== DON1 – Donuts protein 1 in Saccharomyces cerevisiae ==

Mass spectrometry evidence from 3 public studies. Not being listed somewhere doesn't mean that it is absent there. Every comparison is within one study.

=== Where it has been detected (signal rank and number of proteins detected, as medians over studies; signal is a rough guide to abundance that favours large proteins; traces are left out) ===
• meiotic cells — #1700 of 2600 (1 study)

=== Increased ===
• 10 h vs 0 h in sporulation medium [diploid SK1 budding yeast cells]: 4.4-fold (n=3)

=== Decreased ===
• ndt80 deletion vs wild type, both at 10 h in sporulation medium [diploid SK1 budding yeast cells]: 4.7-fold (n=3)

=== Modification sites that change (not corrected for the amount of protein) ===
• S150 phosphorylation (Q05610): 80 min (anaphase I) vs 50 min (metaphase I) after prophase I release [meiotic Saccharomyces cerevisiae SK1 GAL-NDT80 GAL4.ER cells synchronised by prophase I arrest and release]: 4.9-fold higher (n=2)
• T16 phosphorylation (Q05610): 80 min (anaphase I) vs 50 min (metaphase I) after prophase I release [meiotic Saccharomyces cerevisiae SK1 GAL-NDT80 GAL4.ER cells synchronised by prophase I arrest and release]: 2.6-fold higher (n=2)